## XP_013851496.2 – dysferlin in Sus scrofa

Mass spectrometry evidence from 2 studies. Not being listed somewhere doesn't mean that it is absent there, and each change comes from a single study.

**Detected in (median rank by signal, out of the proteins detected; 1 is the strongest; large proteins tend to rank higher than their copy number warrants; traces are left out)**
skeletal muscle (thigh): rank 370 of 1700 (1 study)
skeletal muscle (upper arm): rank 350 of 1600 (1 study)
biceps femoris muscle: rank 300 of 910 (1 study)
skeletal muscle: rank 430 of 1800 (2 studies, 370 to 480)
triceps brachii muscle: rank 350 of 950 (1 study)

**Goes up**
skeletal muscle of domestic pigs | DMD exon 52 deletion vs wild type, 4 months old | 5.2-fold (n=4)
skeletal muscle of domestic pigs | DMD exon 52 deletion vs wild type, older than 6 months | 3.3-fold (n=2)